== RPS19A, Small ribosomal subunit protein eS19A in Saccharomyces cerevisiae ==

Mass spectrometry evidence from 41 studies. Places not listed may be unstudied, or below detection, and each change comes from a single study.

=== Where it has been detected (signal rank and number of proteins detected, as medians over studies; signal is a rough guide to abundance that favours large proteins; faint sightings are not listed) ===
cultured cells [#83 of 2600 (35 studies, middle half 42 to 130)]

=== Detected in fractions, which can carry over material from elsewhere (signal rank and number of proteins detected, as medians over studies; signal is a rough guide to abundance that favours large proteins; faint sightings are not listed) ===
cultured cells, crude membranes [#72 of 3500 (1 study)]
cultured cells, nucleus [#83 of 3400 (1 study)]
cultured cells, chromatin [#560 of 4300 (2 studies, 400 to 720)]

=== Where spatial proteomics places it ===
ribosome [yeast cells]

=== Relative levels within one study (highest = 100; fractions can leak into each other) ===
fractions of cultured cells: crude membranes 100, whole 63, ER membranes, Rtn1 immunoisolation 28, carbonate-washed membranes 8
fractions of cultured cells: 100 kDa filter retentate 100, 30 kDa filter retentate 40

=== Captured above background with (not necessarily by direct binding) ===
Prp43-TAP pull-down vs untagged control pull-down [TAP pull-downs from Saccharomyces cerevisiae BY4741 cells grown in YPD]: 12x (n=4)

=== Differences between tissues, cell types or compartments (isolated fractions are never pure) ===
Elo3-isolated ER membranes vs whole cell lysate [Saccharomyces cerevisiae cells expressing Elo3 bait grown in SCD complete medium]: 4.7x lower (n=3)
Rtn1-isolated ER membranes vs whole cell lysate [Saccharomyces cerevisiae cells expressing Rtn1 bait grown in SCD complete medium]: 4.3x lower (n=3)